Arabidopsis thaliana At3g14920 (Peptide N-acetyl-beta-D-glucosaminyl asparaginase amidase A N-terminal domain-containing protein)

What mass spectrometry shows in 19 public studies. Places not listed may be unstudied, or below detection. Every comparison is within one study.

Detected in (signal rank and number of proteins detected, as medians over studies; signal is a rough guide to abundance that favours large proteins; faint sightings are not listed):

* seed  rank 1400 of 7800 (1 study)
* root  rank 1500 of 7600 (3 studies, 1200 to 2500)
* leaf epidermis (Arabidopsis thaliana with Fusarium graminearum)  rank 1200 of 3600 (1 study)
* dry seed  rank 1300 of 2800 (1 study)
* leaf epidermis  rank 1500 of 3700 (1 study)
* whole plant  rank 2500 of 7700 (2 studies, 2300 to 2700)
* leaf  rank 2000 of 4000 (2 studies, 1600 to 2500)
* shoot  rank 2700 of 6100 (2 studies, 2100 to 3300)
* seedling  rank 2800 of 6000 (6 studies, 2600 to 3700)

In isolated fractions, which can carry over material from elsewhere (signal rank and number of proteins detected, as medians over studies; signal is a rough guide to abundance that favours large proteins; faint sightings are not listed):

* leaf apoplast, apoplastic fluid  rank 430 of 1800 (1 study)
* leaf apoplast, apoplastic fluid (Arabidopsis thaliana with Albugo laibachii)  rank 500 of 2000 (1 study)
* leaf apoplast, apoplastic fluid (Arabidopsis thaliana with Albugo candida)  rank 580 of 2000 (1 study)
* seed, monosomes  rank 1600 of 6300 (1 study)

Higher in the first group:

* pNHP1 line vs wild type — leaves of 28-day-old Arabidopsis thaliana plants — quantified only in pNHP1 (n=3)
* pNHP2 line vs wild type — leaves of 28-day-old Arabidopsis thaliana plants — quantified only in pNHP2 (n=3)
* light-grown vs dark-grown — Arabidopsis thaliana cell suspension cultures — 2x (n=4)
* carbon starvation vs control with carbon — Arabidopsis thaliana Col-0 plants — 2.7x (n=4)
* nitrogen starvation vs control with nitrogen — Arabidopsis thaliana Col-0 plants — 1.9x (n=4)
* nitrogen starvation vs control with nitrogen, in atg5 knockout — Arabidopsis thaliana plants — 1.8x (n=4)
* nitrogen starvation vs control with nitrogen, in atg7 knockout — Arabidopsis thaliana plants — 2.2x (n=4)
* nitrogen starvation vs control with nitrogen, in atg8 nine-gene mutant — Arabidopsis thaliana plants — 2x (n=4)

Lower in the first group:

* 10 mM KNO3 vs 1 mM KNO3, in Col-0 wild type — roots of 11-day-old Arabidopsis thaliana seedlings — 1.6x (n=4)
* 10 mM KNO3 vs 1 mM KNO3, in anac mutant — roots of 11-day-old Arabidopsis thaliana seedlings — 1.7x (n=3)
* 72 h white light vs 0 h (etiolated) — whole seedlings of Arabidopsis thaliana Col-0 grown 3 days in the dark — 1.9x (n=3)
* 96 h white light vs 0 h (etiolated) — whole seedlings of Arabidopsis thaliana Col-0 grown 3 days in the dark — 2.6x (n=3)